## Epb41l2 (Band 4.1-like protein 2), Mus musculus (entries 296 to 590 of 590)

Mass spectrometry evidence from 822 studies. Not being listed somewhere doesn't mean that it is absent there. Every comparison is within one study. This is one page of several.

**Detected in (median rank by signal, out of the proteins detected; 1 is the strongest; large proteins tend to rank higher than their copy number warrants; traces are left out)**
C2C12 myoblasts — no. 1200 of 1700 (1 study)
gastrocnemius muscle — no. 1700 of 3400 (5 studies, 90 to 2400)
Paneth cells (Mus musculus with Salmonella enterica) — no. 2000 of 4600 (1 study)
calvaria — no. 2000 of 4600 (1 study)
hepatocytes — no. 2400 of 6600 (3 studies, 2400 to 3000)
bone marrow-derived macrophages (Mus musculus with Mycobacterium avium) — no. 1400 of 2100 (1 study)
neuroblastoma tumor — no. 2700 of 8200 (2 studies, 2400 to 3100)
gastric epithelial cells — no. 2000 of 4400 (1 study)
spleen T cells — no. 1800 of 3300 (1 study)
quadriceps muscle — no. 1700 of 3100 (3 studies, 930 to 2500)
Paneth cells — no. 2100 of 4600 (1 study)
blood basophils — no. 1900 of 3700 (1 study)
γδT17 cells — no. 2500 of 6100 (1 study)
cortical neurons (Mus musculus with West Nile virus) — no. 2200 of 4800 (1 study)
natural killer cells — no. 2200 of 4600 (2 studies, 1400 to 2900)
tibialis anterior muscle — no. 1800 of 3000 (1 study)
MIN6 cells — no. 2500 of 5600 (2 studies, 1800 to 3200)
preMegE bone marrow progenitors — no. 2200 of 4200 (1 study)
pancreas — no. 3300 of 7400 (2 studies, 3000 to 3500)
kidney tubules — no. 3000 of 6100 (2 studies, 2900 to 3100)
bone marrow inflammatory monocytes — no. 3300 of 6700 (1 study)
bone marrow neutrophils — no. 2700 of 4200 (1 study)
leukemia stem cells — no. 3500 of 6100 (2 studies, 2500 to 4500)
pancreatic islets — no. 4300 of 7200 (4 studies, 1500 to 5300)
primary neurons — no. 6000 of 9200 (1 study)

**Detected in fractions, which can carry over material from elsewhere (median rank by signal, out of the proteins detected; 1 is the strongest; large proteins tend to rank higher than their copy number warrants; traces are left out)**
retina outer nuclear layer, outer nuclear layer — no. 14 of 3200 (1 study)
sciatic nerve, myelin — no. 21 of 1000 (1 study)
spinal cord, insoluble fraction — no. 70 of 3800 (1 study)
E0771 LM2 cells, plasma membrane — no. 92 of 3300 (1 study)
primary myoblasts, cytoplasm — no. 120 of 3800 (1 study)
retina, membranes — no. 130 of 4200 (1 study)
retina photoreceptor segments, photoreceptor segments — no. 130 of 3000 (1 study)
brain, extracellular vesicles — no. 110 of 2100 (3 studies, 92 to 310)
T-cell blasts, T-cell immunological synaptosomes — no. 170 of 3300 (1 study)
dermal microvascular endothelial cells, extracellular vesicles — no. 170 of 3300 (1 study)
brain, membranes — no. 190 of 3900 (3 studies, 120 to 710)
gonadal white adipocytes, culture medium — no. 250 of 6900 (1 study)
mouse embryonic fibroblasts, extracellular vesicles — no. 61 of 380 (1 study)
MC3T3-E1 osteoblasts, extracellular vesicles — no. 83 of 650 (1 study)
GT1-7 cells, light organelle pellet — no. 190 of 3500 (1 study)
lung, nuclear extract — no. 290 of 7400 (1 study)
brain, myelin — no. 120 of 1300 (2 studies, 37 to 210)
lung, integral membranes — no. 160 of 2200 (1 study)
cerebral cortex, synaptosomes — no. 280 of 6400 (2 studies, 190 to 370)
striatum, crude synaptosomes — no. 110 of 830 (1 study)
spleen, integral membranes — no. 180 of 2200 (1 study)
GT1-7 cells, mitochondria — no. 230 of 3400 (1 study)
MC3T3-E1 cells, matrix vesicles — no. 160 of 1600 (1 study)
splenic dendritic cells, plasma membrane — no. 150 of 1400 (1 study)
cerebral cortex, synaptoneurosomes — no. 310 of 5500 (2 studies, 240 to 370)
9091 pancreatic cancer cells, culture medium — no. 220 of 2700 (1 study)
astrocytes, culture medium — no. 250 of 3400 (1 study)
bone marrow-derived macrophages, phagosomes — no. 200 of 2100 (1 study)
brown adipose tissue, mitochondria — no. 230 of 2700 (2 studies, 190 to 270)
K7M2 cells, extracellular vesicles — no. 120 of 700 (1 study)
brain and spinal cord, myelin — no. 320 of 4400 (1 study)
testis, 80S ribosomes — no. 180 of 1300 (1 study)
lung, insoluble fraction — no. 220 of 2000 (1 study)
skeletal muscle, integral membranes — no. 170 of 1100 (1 study)
4T1 cells, big extracellular vesicles — no. 120 of 620 (1 study)
forebrain, integral membranes — no. 220 of 1900 (1 study)
lung, soluble fraction — no. 220 of 1900 (1 study)
brain, synaptic vesicles — no. 300 of 3100 (1 study)
cancer-associated fibroblasts, culture medium — no. 320 of 3400 (1 study)
striatum, synaptosomes — no. 370 of 4300 (2 studies, 170 to 570)
inferior colliculus, synaptosome-enriched P2 fraction — no. 390 of 4700 (1 study)
T-cell blasts, exosomes — no. 340 of 3100 (1 study)
mesothelial cells, membranes — no. 470 of 6000 (1 study)
embryonic stem cells, cell surface — no. 200 of 1000 (1 study)
hepatic stellate cells, membranes — no. 390 of 3900 (1 study)
embryonic fibroblasts, membranes — no. 380 of 3700 (1 study)
hippocampus, synaptosomes — no. 440 of 4900 (4 studies, 160 to 540)
embryonic fibroblasts, chromatin gradient fraction 5 — no. 150 of 570 (1 study)
TKE2 cells, extracellular vesicles — no. 230 of 1200 (1 study)
small intestinal epithelial cells, membranes — no. 540 of 6400 (1 study)
hippocampus, FACS-sorted mossy fiber synaptosomes — no. 340 of 2400 (1 study)
brain, RNA-bound proteins (XRNAX) — no. 180 of 670 (1 study)
hippocampus, autophagic vesicles — no. 300 of 1800 (1 study)
iKras PDAC cells, OOPS organic phase — no. 380 of 2600 (1 study)
tail tendon, high salt/SDS extract — no. 250 of 1100 (1 study)
4T1 cells, extracellular vesicles — no. 240 of 1100 (1 study)
cerebral cortex, cytosol — no. 710 of 8200 (1 study)
hippocampus, cytosol — no. 710 of 7800 (1 study)
brain, mitochondria — no. 440 of 2700 (2 studies, 410 to 460)
gastrocnemius muscle, soluble fraction — no. 560 of 4300 (1 study)
lung, extracellular vesicles — no. 440 of 2600 (1 study)
urinary bladder, integral membranes — no. 370 of 1800 (1 study)
hippocampus, P2 membrane fraction — no. 500 of 2900 (1 study)
B16-F10 cells, extracellular vesicles — no. 370 of 1500 (1 study)
tail tendon, soluble fraction — no. 480 of 2600 (1 study)
heart left ventricle, soluble fraction — no. 590 of 3800 (1 study)
brown adipocytes, mitochondria — no. 540 of 3200 (1 study)
brain, synaptosomes — no. 410 of 1800 (1 study)
pancreas, extracellular matrix-enriched fraction — no. 340 of 1200 (1 study)
synaptosomes — no. 470 of 2300 (2 studies, 440 to 500)
8661 pancreatic cancer cells, culture medium — no. 510 of 2600 (1 study)
striatum synaptosomes, synaptosomes — no. 510 of 2500 (1 study)
C2C12 cells, cytoplasm — no. 840 of 6900 (1 study)
pancreas, soluble fraction — no. 640 of 4000 (1 study)
cytotoxic T cells, extracellular vesicles — no. 410 of 1500 (1 study)
induced regulatory T cells, cell surface — no. 510 of 2400 (1 study)
heart, membranes — no. 640 of 3800 (2 studies, 520 to 760)
B16-F1R2 cells, extracellular vesicles — no. 410 of 1500 (1 study)
brain, synaptoneurosomes — no. 690 of 4300 (1 study)
RAW264.7 cells, phagosomes — no. 580 of 2800 (1 study)
cerebral cortex, synaptic fraction — no. 440 of 1700 (1 study)
cultured cancer cell lines, extracellular vesicles — no. 400 of 1400 (1 study)
dental epithelium, nucleus — no. 490 of 2000 (1 study)
iKras PDAC cells, RNA-bound proteins (OOPS interface) — no. 520 of 2200 (1 study)
striatum, synaptic membranes — no. 570 of 2400 (1 study)
bone marrow, membranes — no. 1100 of 8500 (1 study)
hepatic stellate cells, cytosol — no. 680 of 3100 (1 study)
liver, mitochondria — no. 550 of 2000 (1 study)
SCLC cells, extracellular vesicles — no. 600 of 2300 (1 study)
embryonic stem cells, nuclear extract — no. 770 of 3800 (1 study)
embryonic fibroblasts, chromatin gradient fraction 4 — no. 560 of 1900 (1 study)
small intestinal epithelial cells, cytosol — no. 920 of 4900 (1 study)
intestinal organoids, mitochondria — no. 740 of 2700 (1 study)
stem cells, chromatin — no. 990 of 4600 (1 study)
embryonic stem cells, cytosol — no. 850 of 3300 (1 study)
embryonic stem cells, nucleus — no. 1100 of 5400 (2 studies, 1100 to 1200)
C2C12 cells, nucleus — no. 1300 of 5800 (1 study)
epiblast stem cells, chromatin — no. 1200 of 4000 (1 study)
mesothelial cells, cytosol — no. 1200 of 4200 (1 study)
pluripotent stem cells, chromatin — no. 1500 of 5600 (1 study)
kidney, nuclear extract — no. 1900 of 7200 (1 study)
liver, nuclear extract — no. 1900 of 6500 (1 study)
liver, cytoplasm — no. 1900 of 6600 (1 study)
bone marrow, cytoplasm — no. 2300 of 8000 (1 study)
brain microvessels, microvascular fragments — no. 2600 of 9100 (1 study)

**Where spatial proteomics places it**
plasma membrane — cortical neurons, primary neurons, liver, E14TG2a cells

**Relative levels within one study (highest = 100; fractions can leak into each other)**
mesangial cells 100, glomerular endothelial cells 61, podocytes 25
brain 100, kidney 54, liver 46
lung 100, thymus 38, spleen 28, kidney 3
tendon 100, muscle-tendon junction 37, skeletal muscle 29
cultured microglia 100, microglia 94, BV-2 cells 11
brain 100, kidney 38, liver 31
subcutaneous white adipose tissue 100, lung 96, gonadal adipose tissue 90, brain 63, down to bone marrow 14
sciatic nerve 100, dorsal root ganglion 45, dorsal spinal cord 26, paw skin 7
fractions of neural stem cells: nucleus 100, whole 83, cytosol 49
tectum 100, striatum 93, septum 88, hippocampus 86, down to cerebellum 39
rod photoreceptors 100, retina 68, cone photoreceptors 35
fractions of 4T1 cells: small extracellular vesicles 100, motile vesicles 59, blebbisomes 52, large extracellular vesicles 43, down to 2800 g pellet 11

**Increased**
anti-CD40 (40 h) vs naive, in B cells purified from lymph nodes of adult C57BL/6 mice: 1.6x (n=3)
anti-CD40 + IL-4 (40 h) vs naive, in B cells purified from lymph nodes of adult C57BL/6 mice: 1.7x (n=3)
anti-IgM (40 h) vs naive, in B cells purified from lymph nodes of adult C57BL/6 mice: 1.5x (n=3)
midostaurin (100 nM, 24 h) vs untreated, in subcellular fractions of mouse Ba/F3 cells expressing FLT3-ITD in the juxtamembrane domain: 2.3x (n=3)
mTOR inhibitor (5 days) vs normal E4.5, in single pre-implantation mouse embryos: 1.6x (n=4)
FOXO inhibitor vs none, both with L-carnitine under mTOR inhibitor for 5 days, in single pre-implantation mouse embryos: 1.7x (n=5)
Compound 27 Elovl1 inhibitor (5 days) vs vehicle, in cytoplasmic fraction of bone marrow cells from INR leukemic mice co-cultured with bone marrow endothelial cells: 1.5x (n=3)
Compound 27 Elovl1 inhibitor (7 days) vs vehicle, in membrane fraction of bone marrow cells from INR leukemic mice co-cultured with bone marrow endothelial cells: 1.5x (n=3)
aged vs postnatal day 25, in brain of mice: 1.8x (n=3)
4 weeks vs 1 week of age, in brain of C57BL/6J mice: 2.8x (n=9)
12 weeks high-fat diet vs chow diet, in wild type, in brown adipose tissue of mice: 1.3x (n=4)
epithelial Dhps deletion vs floxed control, both infected with Citrobacter rodentium, in isolated colonic epithelial cells of mice: 2.3x (n=3)
Yamanaka factor induction (i4F-NES) vs control, in cortex of E15.5 mouse embryos: 1.9x (n=4)
high-fat diet-induced obesity vs chow-fed control, in inguinal white adipose tissue of adult male C57BL/6J mice: 1.8x (n=5)
unilateral ureteral obstruction vs sham operation, in kidney of adult mice: 6.5x (n=5)
AML1-ETO-driven vs MLL-AF9-driven leukemia, in leukemia stem cell-enriched GFP+Kit+ bone marrow cells from mice transplanted with LSK cells transduced with an oncogene: 2.7x (n=4)
DEN-induced tumor vs nontumor tissue of DEN-treated mice, in mitochondria isolated from liver of adult C3H/HeJ mice: 1.8x (n=9)
SEKI melanoma xenograft cachexia vs tumour-free controls, females, in liver of BALB/c nude mice: 1.4x (n=2)
SEKI melanoma xenograft cachexia vs tumour-free controls, males, in liver of BALB/c nude mice: 1.4x (n=2)
IL-4 vs untreated, in cultured primary mouse mast cells: 1.6x (n=4)
IgE and IL-4 vs untreated, in cultured primary mouse mast cells: 1.5x (n=4)
beta-cell Vps41 knockout vs floxed control, in pancreatic islets of female mice: 2.1x (n=3)
Pkp2 conditional knockout vs control, in right ventricle of mice: 1.5x (n=5)
round spermatids vs late diplotene spermatocytes, in sorted male germ cells from mouse testis: 2.4x (n=3)
old vs young, in back skin of mice: 1.6x (n=4)
4 weeks vs 1 week of age, in spleen of C57BL/6J mice: 1.7x (n=10)
high-fat diet vs control diet, in subcutaneous white adipose tissue of adult male C57BL/6 mice: 1.5x (n=6)
smooth muscle-specific LRP1 knockout vs wild type, in superior mesenteric artery of 14-week-old mice: 1.8x (n=4)
exercise training vs sedentary, in triceps muscle of mice: 2.7x (n=5)

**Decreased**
trametinib plus nintedanib (3 days) vs untreated, in secreted proteins in concentrated culture supernatant of mouse 9091 pancreatic cancer cells: 1.8x (n=3)
TLR9 ligand added vs none, in wild-type B cells stimulated with anti-IgM and anti-CD40, in splenic CD23+ B cells from mice, purified and stimulated in vitro: 1.4x (n=4)
TLR9 ligand added vs none, in Rock1 knockout B cells stimulated with anti-IgM and anti-CD40, in splenic CD23+ B cells from mice, purified and stimulated in vitro: 1.4x (n=4)
L-carnitine vs none, both under mTOR inhibitor for 5 days, in single pre-implantation mouse embryos: 1.6x (n=4)
leukemia with heterozygous mutant IL7R vs control pro/pre-B cells, in sorted CD45-intermediate B220-intermediate IgM-negative pro- and pre-B cell precursors from bone marrow of mice: 1.8x (n=3)
leukemia with homozygous mutant IL7R vs control pro/pre-B cells, in sorted CD45-intermediate B220-intermediate IgM-negative pro- and pre-B cell precursors from bone marrow of mice: 1.8x (n=3)
AICAR (0.5 mM, 6 h) vs untreated, in conditioned serum-free medium of differentiated C2C12 myotubes: 2.3x (n=5)
insulin (10 nM, 6 h) vs untreated, in conditioned serum-free medium of differentiated C2C12 myotubes: 2.2x (n=5)
CD3/CD28 activation for 48 h vs non-stimulated, empty vector, in primary CD4+ T cells from mice transduced with an empty vector: 1.6x (n=4)
neonatal vs normal-hearing adult, in cochleae of male BALB/c mice vs cochleae of adult male BALB/c mice: 2.1x (n=3)
DSS colitis day 80 vs healthy, in decellularized extracellular matrix of colon from mice: 2.2x (n=5)
8 weeks high-fat diet vs 8 weeks regular chow, in epididymal visceral white adipose tissue of mice: 2.2x (n=5)
4 weeks high-fat diet then 4 weeks chow vs 8 weeks regular chow, in epididymal visceral white adipose tissue of mice: 2.4x (n=5)
72 h vs 0 h, in mouse embryonic stem cell-derived gastruloids: 1.8x (n=3)
medium from Atg7 knockout adipocytes vs medium from wild type adipocytes, both on high-fat diet, in medium conditioned for 24 h by gonadal white adipose tissue adipocytes from high-fat-diet-fed mice: 2.5x (n=4)
Ssbp1 knockout vs control, in ultrapure mitochondria isolated from hearts of 17-week-old mice: 1.4x (n=5)
Sindbis-eGFP vector (72 h) vs PBS injection, in organotypic hippocampal slice cultures from C57BL/6 mouse pups: 3.6x (n=6)
hypoxia (10% O2) 24 h vs normoxia, in mouse HL-1 cardiomyocyte cells: 1.8x (n=3)
LPS (24 h) vs untreated, in wild type cells, in immortalized adult-derived mouse microglial (IMG) cells: 1.6x (n=3)
LPS (24 h) vs untreated, in Kdm5b knockout cells, in immortalized adult-derived mouse microglial (IMG) cells: 1.5x (n=3)
Pam3CSK4 priming then transfected Kdo2-lipid A vs untreated, in immortalized bone-marrow-derived macrophages from mice: 1.7x (n=3)
differentiated enterocyte-like state (Wnt inhibition with IWP-2) vs crypt-like state (Wnt stimulation with CHIR99021), in mini-gut organoids grown from mouse Lgr5+ intestinal stem cells in Matrigel: 2.5x (n=3)
differentiated (Wnt inhibition, IWP-2) vs crypt-like (Wnt stimulation, CHIR99021), in mini-gut organoids grown in Matrigel from mouse Lgr5+ intestinal stem cells: 2.4x (n=3)
4 weeks vs 1 week of age, in kidney of C57BL/6J mice: 1.8x (n=10)
postnatal day 30 vs postnatal day 1, wild type, in whole lenses of postnatal day 30 C57BL/6J mice vs whole lenses of postnatal day 1 C57BL/6J mice: 1.3x (n=3)
APP NL-G-F knock-in vs wild type, 6 months old, in CD11b-positive microglia isolated from cerebrum of mice: 1.6x (n=3)
APP NL-G-F knock-in vs wild type, 12 months old, in CD11b-positive microglia isolated from cerebrum of mice: 1.9x (n=3)
monocytic MDSC vs TAM, in purified monocytic myeloid-derived suppressor cells differentiated ex vivo from bone marrow of C57BL/6 mice vs ex vivo differentiated bone marrow-derived myeloid cells of C57BL/6 mice cultured in B16F0-MCSF conditioned medium: 5.2x (n=3)
E15.5 vs E14, in neocortex lysate of CD-1 mice: 1.6x (n=3)
24 h 2D culture of primary hepatocytes vs whole liver, in primary hepatocytes isolated from liver of adult male C57BL/6NTac mice and 2D-cultured vs liver of adult male C57BL/6NTac mice: 5x (n=8)
IFN-γ activation vs resting, in phagosomes isolated from RAW264.7 mouse macrophages: 1.8x (n=3)
Ube2h conditional knockout (Vav1-Cre) vs wild type, in sorted blood reticulocytes of mice: 1.4x (n=3)
rd10 retinal degeneration vs wild type, both dark-reared, in retina of dark-reared C57BL/6J mice at about postnatal day 37: 1.6x (n=4)
rd10 retinal degeneration vs wild type, in retinas of young adult C57BL/6J mice raised in the dark until P28 then in cyclic light: 1.9x (n=6)
early pachytene vs zygotene spermatocytes, in sorted male germ cells from mouse testis: 1.6x (n=3)

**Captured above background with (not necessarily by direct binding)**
astrocyte TurboID pull-down vs tdTomato control pull-down, both PBS-injected, in streptavidin pull-downs of biotinylated proteins from cortex of adult mice with astrocyte-specific AAV expression: 4.8x (n=3)
astrocyte TurboID pull-down vs tdTomato control pull-down, both LPS-injected, in streptavidin pull-downs of biotinylated proteins from cortex of adult mice with astrocyte-specific AAV expression: 8.2x (n=3)
astrocyte TurboID endfoot pull-down vs tdTomato control pull-down, both PBS-injected, in streptavidin pull-downs of biotinylated proteins from isolated cortical blood vessels of adult mice with astrocyte-specific AAV expression: 2.3x (n=3)
astrocyte TurboID endfoot pull-down vs tdTomato control pull-down, both LPS-injected, in streptavidin pull-downs of biotinylated proteins from isolated cortical blood vessels of adult mice with astrocyte-specific AAV expression: 5.2x (n=3)
anti-RBM5 mouse antibody pull-down vs no-antibody control, R6/2 model, in brain tissue of wild-type and R6/2 Huntington's disease model mice, co-immunoprecipitation: quantified only in HD RBM5 mouse Ab (n=4)
Arl13b-TurboID vs wild type without TurboID, in streptavidin pull-downs of biotinylated proteins from brain of adult mice: 14x (n=3)
Nex-TurboID vs wild type without TurboID, in streptavidin pull-downs of biotinylated proteins from brain of adult mice: 2.7x (n=3)
Twinkle-APEX2 vs empty vector, in APEX2 proximity-labelling streptavidin pull-downs from mouse C2C12 myoblasts: quantified only in Twinkle-APEX2 (n=3)
CD5-OST pull-down vs wild-type control pull-down, anti-CD3 and anti-CD4 stimulation for 300 s, in Strep-Tactin pull-downs from short-term expanded primary CD4+ T cells of mice: quantified only in CD5 300 s (n=3)
B2 SINE 3' fragment RNA pull-down vs biotin-only pull-down, in sciatic nerve axoplasm of mice, pulled down with biotinylated RNA: 2.3x (n=3)

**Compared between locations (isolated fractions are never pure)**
big EVs vs small EVs, in Mus musculus 4T1 cells: 2.8x higher (n=3)
brain capillary fraction vs whole brain lysate, in Mus musculus: 2x higher (n=4)
cerebellum vs hippocampus, males, in Mus musculus synaptic membranes: 1.6x lower (n=4)
cerebellum vs frontal cortex, in Mus musculus: 1.8x lower (n=8)
GFP-positive interneurons vs GFP-negative cells, both from sham mice, in Mus musculus: 3.9x lower (n=6)
GFP-positive interneurons vs GFP-negative cells, both sham, in Mus musculus: 4.5x lower (n=6)
dorsal spinal cord vs dorsal root ganglia, in Mus musculus: 1.7x lower (n=6)
kidney vs brain, in Mus musculus: 1.9x lower (n=2)
kidney vs brain, in Mus musculus: 2.7x lower (n=2)
liver vs brain, in Mus musculus: 2.2x lower (n=2)
liver vs brain, in Mus musculus: 3.2x lower (n=2)
lung vs kidney, in Mus musculus: 27x higher (n=3)
lung vs liver, ZT7, in Mus musculus nuclear extract: 11x higher (n=3)
lung vs liver, ZT10, in Mus musculus nuclear extract: 14x higher (n=3)
mesangial cells vs endothelial cells, in Mus musculus: 1.7x higher (n=5)
nucleus vs cytosol, in mouse neural stem cells: 2x higher (n=4)
podocytes vs endothelial cells, in Mus musculus: 2.4x lower (n=5)
preCFU-E vs preMegE, both wild type, in Mus musculus: 2.8x lower (n=3)
outer nuclear layer vs photoreceptor segments, in control mice, in Mus musculus: 6.5x higher (n=6)
right atrium vs right ventricle, in heart tissue of mice: 1.6x higher (n=3)
TIS vs parental cell lysate, in Mus musculus T-cell blasts: 30x higher (n=3)
exosomes vs parental cell lysate, in Mus musculus T-cell blasts: 13x higher (n=3)
TIS vs parental cell lysate, in Mus musculus T-cell blasts: 49x higher (n=3)
exosomes vs parental cell lysate, in Mus musculus T-cell blasts: 4.8x higher (n=3)
tendon vs central muscle, in soleus muscle of mice, dissected into parts: 3.1x higher (n=4)
tendon vs muscle-tendon junction, in soleus muscle of mice, dissected into parts: 2.6x higher (n=4)

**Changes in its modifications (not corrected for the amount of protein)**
K166 ubiquitination (K-GG remnant) (O70318): high-fat diet-induced obesity vs lean chow diet, in epididymal white adipose tissue of male C57BL/6J mice: 2.7x higher (n=3)
S116 phosphorylation (O70318): dexamethasone vs untreated, both insulin-stimulated, in mouse 3T3-L1 adipocytes differentiated in culture: 1.5x lower (n=4)
S116 phosphorylation (O70318): dexamethasone vs untreated, both unstimulated, in mouse 3T3-L1 adipocytes differentiated in culture: 1.6x lower (n=4)
S116 phosphorylation (O70318): quizartinib (24 h) vs untreated, in mouse Ba/F3 cells expressing FLT3-ITD with the insertion in the juxtamembrane domain: 1.9x higher (n=4)
S116 phosphorylation (O70318): HBSS starvation (1 h) vs fed DMEM, in ULK1-re-expressing cells, in ULK1/ULK2 double knockout mouse embryonic fibroblasts: 1.6x lower (n=5)
S15 phosphorylation (O70318): pilocarpine-induced status epilepticus vs mock treatment, both 4 h after, diazepam given to both, in hippocampus of adult male C57BL/6N mice: 1.9x higher (n=4)
S15 phosphorylation (O70318): pilocarpine-induced status epilepticus vs mock treatment, both 24 h after, diazepam given to both, in hippocampus of adult male C57BL/6N mice: 1.4x higher (n=4)
S152 phosphorylation (O70318): human ULK1 re-expression vs vector control, both starved in HBSS, in ULK1/ULK2 double knockout mouse embryonic fibroblasts: 13x higher (n=5)
S153 phosphorylation (O70318): human ULK1 re-expression vs vector control, both starved in HBSS, in ULK1/ULK2 double knockout mouse embryonic fibroblasts: 16x higher (n=5)
S193 phosphorylation (O70318): quizartinib (24 h) vs untreated, in mouse Ba/F3 cells expressing FLT3-ITD with the insertion in the juxtamembrane domain: 2.6x higher (n=4)
S201 phosphorylation (O70318): quizartinib (24 h) vs untreated, in mouse Ba/F3 cells expressing FLT3-ITD with the insertion in the juxtamembrane domain: 1.8x higher (n=4)
S38 phosphorylation (O70318): dexamethasone vs untreated, both insulin-stimulated, in mouse 3T3-L1 adipocytes differentiated in culture: 2.3x lower (n=4)
S38 phosphorylation (O70318): dexamethasone vs untreated, both unstimulated, in mouse 3T3-L1 adipocytes differentiated in culture: 2.3x lower (n=4)
S38 phosphorylation (O70318): ruxolitinib and EPO vs EPO alone, wild-type JAK2, in mouse Ba/F3 pro-B cells expressing JAK2: 1.9x lower (n=4)
S38 phosphorylation (O70318): Fgfr2 lacking exon 18 fused to Bicc1 vs full-length Fgfr2 fused to Bicc1, in mouse NMuMG mammary epithelial cells stably expressing the indicated construct: 2x lower (n=3)
S395 phosphorylation (O70318): Fgfr2 lacking exon 18 vs full-length Fgfr2, in mouse NMuMG mammary epithelial cells stably expressing the indicated construct: 1.6x lower (n=4)
S395 phosphorylation (O70318): Fgfr2 lacking exon 18 fused to Bicc1 vs full-length Fgfr2 fused to Bicc1, in mouse NMuMG mammary epithelial cells stably expressing the indicated construct: 2.5x lower (n=3)
S46 phosphorylation (O70318): dexamethasone vs untreated, both insulin-stimulated, in mouse 3T3-L1 adipocytes differentiated in culture: 1.8x lower (n=4)
S46 phosphorylation (O70318): dexamethasone vs untreated, both unstimulated, in mouse 3T3-L1 adipocytes differentiated in culture: 1.6x lower (n=4)
S492 phosphorylation (O70318): dexamethasone vs untreated, both insulin-stimulated, in mouse 3T3-L1 adipocytes differentiated in culture: 1.6x lower (n=4)
S492 phosphorylation (O70318): pilocarpine-induced status epilepticus vs mock treatment, both 24 h after, diazepam given to both, in hippocampus of adult male C57BL/6N mice: 1.3x higher (n=4)
S555 phosphorylation (O70318): 4OHT induction of cRAF-ErT2 (2 h) vs non-induced, both with DMSO, in Erk1-knockout, Erk2-null mouse embryonic stem cells expressing analogue-sensitive Erk2 Q103A and inducible cRAF-ErT2: 1.5x higher (n=3)
S555 phosphorylation (O70318): p38a deletion (4-hydroxytamoxifen) vs ethanol vehicle, in mouse mammary tumour cells with a conditional p38a (Mapk14) allele, SILAC-labelled cultures, phosphopeptide-enriched: 1.5x higher (n=7)
S580 phosphorylation (O70318): pilocarpine-induced status epilepticus vs mock treatment, both 4 h after, diazepam given to both, in hippocampus of adult male C57BL/6N mice: 1.7x higher (n=4)
S630 phosphorylation (O70318): antimycin A vs untreated, both insulin-stimulated, in mouse 3T3-L1 adipocytes differentiated in culture: 4.8x higher (n=4)
S630 phosphorylation (O70318): day 3 vs day 1 after plating, Erk1 R84H, in mouse NIH3T3 cell clones stably expressing human Erk1: 11x lower (n=3)
S630 phosphorylation (O70318): BVD-523 vs no inhibitor, Erk1 R84S, day 3, in mouse NIH3T3 cell clones stably expressing human Erk1: 8x lower (n=3)
S630 phosphorylation (O70318): Fgfr2 lacking exon 18 overexpression vs GFP, in mouse NMuMG mammary epithelial cells stably expressing the indicated construct: 1.7x higher (n=4)
S666 phosphorylation (O70318): dexamethasone vs untreated, both unstimulated, in mouse 3T3-L1 adipocytes differentiated in culture: 1.6x lower (n=4)
S666 phosphorylation (O70318): Fgfr2 lacking exon 18 fused to Bicc1 vs full-length Fgfr2 fused to Bicc1, in mouse NMuMG mammary epithelial cells stably expressing the indicated construct: 1.5x lower (n=3)
S698 phosphorylation (O70318): dexamethasone vs untreated, both insulin-stimulated, in mouse 3T3-L1 adipocytes differentiated in culture: 3.3x lower (n=4)
S698 phosphorylation (O70318): dexamethasone vs untreated, both unstimulated, in mouse 3T3-L1 adipocytes differentiated in culture: 2.7x lower (n=4)
S698 phosphorylation (O70318): JAK2 V617F vs wild-type JAK2, both untreated, in mouse Ba/F3 pro-B cells expressing JAK2: 2.6x lower (n=4)
S698 phosphorylation (O70318): ruxolitinib and EPO vs EPO alone, wild-type JAK2, in mouse Ba/F3 pro-B cells expressing JAK2: 1.7x lower (n=4)
S86 phosphorylation (O70318): dexamethasone vs untreated, both insulin-stimulated, in mouse 3T3-L1 adipocytes differentiated in culture: 1.9x lower (n=4)
S86 phosphorylation (O70318): antimycin A vs untreated, both insulin-stimulated, in mouse 3T3-L1 adipocytes differentiated in culture: 1.9x lower (n=4)
S86 phosphorylation (O70318): dexamethasone vs untreated, both unstimulated, in mouse 3T3-L1 adipocytes differentiated in culture: 1.9x lower (n=4)
S86 phosphorylation (O70318): antimycin A vs untreated, both unstimulated, in mouse 3T3-L1 adipocytes differentiated in culture: 2.1x lower (n=4)
S86 phosphorylation (O70318): 9 µM SP600125 (24 h) vs vehicle, in immortalised PER2::LUC mouse embryonic fibroblasts: 3.1x lower (n=4)
S86 phosphorylation (O70318): 4OHT induction of cRAF-ErT2 (2 h) vs non-induced, both with DMSO, in Erk1-knockout, Erk2-null mouse embryonic stem cells expressing analogue-sensitive Erk2 Q103A and inducible cRAF-ErT2: 1.9x higher (n=3)
S86 phosphorylation (O70318): day 3 vs day 1 after plating, Erk1 R84H, in mouse NIH3T3 cell clones stably expressing human Erk1: 5.7x lower (n=3)
S86 phosphorylation (O70318): BVD-523 vs no inhibitor, Erk1 R84S, day 3, in mouse NIH3T3 cell clones stably expressing human Erk1: 2.6x lower (n=3)
T584 phosphorylation (O70318): pilocarpine-induced status epilepticus vs mock treatment, both 4 h after, diazepam given to both, in hippocampus of adult male C57BL/6N mice: 1.8x higher (n=4)
Y606 phosphorylation (O70318): BCNU and auranofin (2 h) vs untreated, both stimulated with insulin, in 3T3-L1 adipocytes differentiated in culture from fibroblasts: 1.7x higher (n=4)
Y606 phosphorylation (O70318): insulin (100 nM, 10 min) vs no insulin, in control cells, in mouse 3T3-L1 adipocytes differentiated in culture: 1.8x higher (n=6)
Y606 phosphorylation (O70318): insulin (100 nM, 10 min) vs no insulin, in dexamethasone-treated cells, in mouse 3T3-L1 adipocytes differentiated in culture: 4.1x higher (n=4)
Y606 phosphorylation (O70318): insulin (100 nM, 10 min) vs no insulin, in MPQ-treated cells, in mouse 3T3-L1 adipocytes differentiated in culture: 2.9x higher (n=4)
Y606 phosphorylation (O70318): insulin (100 nM, 10 min) vs no insulin, in antimycin A-treated cells, in mouse 3T3-L1 adipocytes differentiated in culture: 2.4x higher (n=4); this study has 2 more such comparisons
Y606 phosphorylation (O70318): full-length Fgfr2 overexpression vs GFP, in mouse NMuMG mammary epithelial cells stably expressing the indicated construct: quantified only in Fgfr2-FL (n=4)
Y606 phosphorylation (O70318): Fgfr2 lacking exon 18 overexpression vs GFP, in mouse NMuMG mammary epithelial cells stably expressing the indicated construct: quantified only in Fgfr2-dE18 (n=4)
Y606 phosphorylation (O70318): Fgfr2 lacking exon 18 vs full-length Fgfr2, in mouse NMuMG mammary epithelial cells stably expressing the indicated construct: 1.8x higher (n=4)
Y87 phosphotyrosine (O70318): Fgfr2 lacking exon 18 vs full-length Fgfr2, in mouse NMuMG mammary epithelial cells stably expressing the indicated construct: 1.8x lower (n=3)